TRIM34 E3 ubiquitin-protein ligase TRIM34 in Homo sapiens

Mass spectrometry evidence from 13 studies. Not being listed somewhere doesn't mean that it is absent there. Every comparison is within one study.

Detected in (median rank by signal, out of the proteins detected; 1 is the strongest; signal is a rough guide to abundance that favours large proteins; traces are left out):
colorectal tumor | no. 4000 of 10000 (1 study)
mesenchymal stem cells | no. 4300 of 7200 (2 studies, 3700 to 4900)
OCI-Ly1 cells | no. 4700 of 7900 (1 study)
pancreatic neuroendocrine neoplasm | no. 4600 of 7000 (1 study)

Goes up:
cultured human cells; STM METTL3 inhibitor vs DMSO: 1.4x (n=4)
human MDA-MB-231 breast cancer cells; palbociclib (7 days) vs DMSO, in serum-containing medium: 1.4x (n=2)
human RC-K8 lymphoma cell clones; ZNF217 knockout vs wild type: 3.1x (n=4)
human THP-1 monocytic cells; 40 nM bis-HTE-dd-cGAMP for 18 h vs untreated: quantified only in bis-HTE-dd-cGAMP (n=4)

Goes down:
primary B cells isolated from human peripheral blood and cultured; EBV infection (4 days) vs uninfected: 1.6x (n=3)
primary B cells isolated from human peripheral blood and cultured; EBV infection (7 days) vs uninfected: 1.6x (n=3)
primary B cells isolated from human peripheral blood and cultured; EBV infection (14 days) vs uninfected: 1.6x (n=3)
primary B cells isolated from human peripheral blood and cultured; EBV infection (28 days) vs uninfected: 1.8x (n=3)
early-stage non-small cell lung cancer tumours; large cell neuroendocrine carcinoma vs adenocarcinoma: 1.4x (n=10)

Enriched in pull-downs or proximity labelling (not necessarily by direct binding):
anti-GFP pull-downs from human MDA-MB-231 breast cancer cells stably expressing GFP or GFP-PRICKLE1; GFP-PRICKLE1 pull-down vs GFP alone: quantified only in GFP-PRICKLE1 (n=2)

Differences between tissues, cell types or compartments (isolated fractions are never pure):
Homo sapiens CD4+ T cells; nucleus vs cytosol, resting cells: 2x lower (n=3)
Homo sapiens CD4+ T cells; membrane/organelle fraction vs cytosol, resting cells: 1.9x lower (n=3)